## Complex lipids in plasma of adults with ARDS at enrollment (positive-mode LC-MS, late eluting)

EDTA plasma was collected at enrollment from adults with moderate to severe ARDS in a clinical trial of early neuromuscular blockade. Patients with the hyperinflammatory and the hypoinflammatory phenotype were included in equal numbers. Untargeted reverse-phase UPLC-MS/MS in positive ion mode was used; this late-eluting fraction captures mainly lipids.

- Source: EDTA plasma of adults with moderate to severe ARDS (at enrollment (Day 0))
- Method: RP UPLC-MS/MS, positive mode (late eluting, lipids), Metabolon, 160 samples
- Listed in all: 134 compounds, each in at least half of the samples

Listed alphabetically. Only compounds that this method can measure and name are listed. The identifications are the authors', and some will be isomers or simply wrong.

- alpha-Tocopherol
- Bilirubin
- CAR 10:0
- CAR 10:0;OH
- CAR 10:1
- CAR 12:0
- CAR 14:0
- CAR 14:1 (tentative)
- CAR 16:0
- CAR 16:1 (tentative)
- CAR 18:0
- CAR 18:0;DC (tentative)
- CAR 18:1
- CAR 18:1;DC (tentative)
- CAR 8:0
- Carotene diol
- Cer 18:1;O2/16:0
- Cer 42:3;O2 (tentative)
- DG 18:1_18:2
- DG 18:1_20:4 (tentative)
- gamma-Tocopherol or beta-Tocopherol
- HexCer 18:1;O2/16:0
- HexCer 18:1;O2/24:1 (tentative)
- LacCer 18:1;O2/16:0
- LacCer 18:1;O2/24:1 (tentative)
- LPC 16:0
- LPC 16:1 (tentative)
- LPC 18:0
- LPC 18:1
- LPC 18:2
- LPC 20:3 (tentative)
- LPC 22:6 (tentative)
- LPE 16:0
- LPE 18:0
- LPE 18:1
- LPE 18:2 (tentative)
- LPE 20:4 (tentative)
- LPE 22:6 (tentative)
- Palmitoyl ethanolamide
- PC 14:0/16:0
- PC 15:0/20:4 (tentative)
- PC 15:0/22:6 (tentative)
- PC 16:0/15:0 (tentative)
- PC 16:0/16:0
- PC 16:0/16:1 (tentative)
- PC 16:0/18:0
- PC 16:0/18:1
- PC 16:0/18:2
- PC 16:0/20:4
- PC 16:0/20:5 (tentative)
- PC 16:0/22:6
- PC 17:0/18:1 (tentative)
- PC 17:0/18:2 (tentative)
- PC 17:0/20:4 (tentative)
- PC 18:0/18:1
- PC 18:0/18:2 (tentative)
- PC 18:0/20:3 (tentative)
- PC 18:0/20:4
- PC 18:0/22:4 (tentative)
- PC 18:0/22:5 (tentative)
- PC 18:0/22:6
- PC 18:1/22:5 (tentative)
- PC 18:1/22:6 (tentative)
- PC 18:2/20:4 (tentative)
- PC 18:2/22:6 (tentative)
- PC O-16:0/16:0 (tentative)
- PC O-16:0/18:0 (tentative)
- PC O-16:0/18:2 (tentative)
- PC O-16:0/20:4 (tentative)
- PC O-18:0/18:2 (tentative)
- PC O-18:0/20:4 (tentative)
- PC O-18:0/22:5 (tentative)
- PC P-16:0/16:0 (tentative)
- PC P-16:0/18:1 (tentative)
- PC P-16:0/18:2 (tentative)
- PC P-16:0/20:4 (tentative)
- PC P-16:0/22:6 (tentative)
- PC P-18:0/18:1
- PC P-18:0/22:6 (tentative)
- PE 16:0/16:1 (tentative)
- PE 16:0/18:1
- PE 16:0/18:2
- PE 16:0/20:4 (tentative)
- PE 16:0/22:6 (tentative)
- PE 18:0/18:1
- PE 18:0/20:3 (tentative)
- PE 18:0/20:4
- PE 18:0/22:4 (tentative)
- PE 18:0/22:5 (tentative)
- PE 18:0/22:6 (tentative)
- PE 18:1/18:2 (tentative)
- PE 18:1/20:4 (tentative)
- PE P-16:0/20:4 (tentative)
- PE P-16:0/22:6 (tentative)
- PE P-18:0/18:1
- PE P-18:0/18:2 (tentative)
- PE P-18:0/20:4 (tentative)
- PE P-18:0/22:5 (tentative)
- PE P-18:0/22:6 (tentative)
- PE-Cer 18:1;O2/16:0
- PI 18:0/18:2
- PS 18:0_18:1
- Retinol
- SM 18:0;O2/14:0 (tentative)
- SM 18:0;O2/22:0 (tentative)
- SM 18:1;O2/14:0 or SM 16:1;O2/16:0 (tentative)
- SM 18:1;O2/16:0;O (tentative)
- SM 18:1;O2/18:0
- SM 18:1;O2/18:1 or SM 18:2;O2/18:0
- SM 18:1;O2/22:0 (tentative)
- SM 18:1;O2/22:1 or SM 18:2;O2/22:0 or SM 16:1;O2/24:1 (tentative)
- SM 18:1;O2/23:0 (tentative)
- SM 18:1;O2/24:0
- SM 18:1;O2/24:1 or SM 18:2;O2/24:0 (tentative)
- SM 18:2;O2/16:0 or SM 18:1;O2/16:1 (tentative)
- SM 18:2;O2/18:1 (tentative)
- SM 18:2;O2/23:1 (tentative)
- SM 18:2;O2/24:2 (tentative)
- SM 33:1;O2 (tentative)
- SM 34:1;O2
- SM 35:1;O2
- SM 36:0;O2 (tentative)
- SM 37:1;O2 (tentative)
- SM 38:1;O2 (tentative)
- SM 38:2;O2 (tentative)
- SM 39:1;O2 (tentative)
- SM 39:2;O2 (tentative)
- SM 40:3;O2 (tentative)
- SM 41:2;O2 (tentative)
- SM 42:3;O2 (tentative)
- Sphinganine
- Sphingosine
- Sphingosine 1-phosphate
- Stearoyl ethanolamide

Most entries are phosphatidylcholines, plasmalogens, sphingomyelins and lysophospholipids, the main lipids carried on lipoproteins. The list also includes medium- and long-chain acylcarnitines, ceramides and fat-soluble vitamins such as retinol and the tocopherols. Many chain assignments are tentative, and some isomers are not resolved.